Cytochrome c-type biogenesis protein CcmE (ccmE), Zymomonas mobilis

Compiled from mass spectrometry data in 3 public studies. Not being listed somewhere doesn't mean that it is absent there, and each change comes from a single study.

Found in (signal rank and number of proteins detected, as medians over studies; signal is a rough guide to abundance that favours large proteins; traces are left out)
  cultured cells: #960 of 1600 (2 studies, 900 to 1000)

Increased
  Zymomonas mobilis ZM4 cells grown in rich medium with glucose; aerobic vs anaerobic growth, rich medium, stationary phase: 4.8x (n=3)
  Zymomonas mobilis ZM4 cells grown in minimal medium with glucose vs Zymomonas mobilis ZM4 cells grown in rich medium with glucose; minimal vs rich medium, anaerobic, stationary phase: 2.6x (n=3)

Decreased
  Zymomonas mobilis ZM4 cultures grown anaerobically; 100% hydrolysate vs minimal medium: 1.5x (n=3)